## yppE (Uncharacterized protein YppE) in Bacillus subtilis

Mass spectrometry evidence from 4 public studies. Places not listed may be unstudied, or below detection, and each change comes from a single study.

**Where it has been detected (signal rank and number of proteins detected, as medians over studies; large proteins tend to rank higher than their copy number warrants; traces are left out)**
* cultured cells  no. 970 of 1600 (2 studies, 870 to 1100)
* pellicle biofilm  no. 1600 of 2500 (1 study)

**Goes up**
* 3% ethanol (60 min) vs untreated, in stressosome deletion strain [Bacillus subtilis PY79 cells with clean deletion of rsbRA-rsbS and all other stressosome components]: 1.6x (n=3)
* ymcA deletion vs wild type, late exponential phase [Bacillus subtilis 168 cells grown in LB]: 1.8x (n=4)
* ymcA deletion vs (p)ppGpp0 parent, late exponential phase [Bacillus subtilis 168 cells grown in LB]: 2.1x (n=4)
* 20 h vs 8 h of biofilm growth [pellicle biofilm of Bacillus subtilis NCIB 3610]: 1.7x (n=3)
* 32 h vs 8 h of biofilm growth [pellicle biofilm of Bacillus subtilis NCIB 3610]: 2.3x (n=3)